# Glycine max Gm, Protein disulfide-isomerase [I7FST9]

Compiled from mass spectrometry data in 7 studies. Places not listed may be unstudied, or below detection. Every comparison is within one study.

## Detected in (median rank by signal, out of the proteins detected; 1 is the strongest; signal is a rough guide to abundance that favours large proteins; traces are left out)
• root | rank 35 of 5500 (1 study)
• tofu | rank 30 of 1300 (1 study)
• tempeh (microbial community with Glycine max) | rank 44 of 1100 (1 study)
• miso (microbial community with Glycine max) | rank 85 of 1200 (1 study)
• radicle | rank 190 of 3100 (1 study)
• soy milk | rank 57 of 160 (1 study)
• leaf | rank 830 of 4500 (2 studies, 500 to 1200)

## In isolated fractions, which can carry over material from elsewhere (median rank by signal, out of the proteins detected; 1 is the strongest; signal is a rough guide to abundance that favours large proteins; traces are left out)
• seed, protein isolate | rank 17 of 220 (1 study)

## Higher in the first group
• 50 mM CaCl2 vs water [radicles of germinating soybean seeds]: 1.7x (n=3)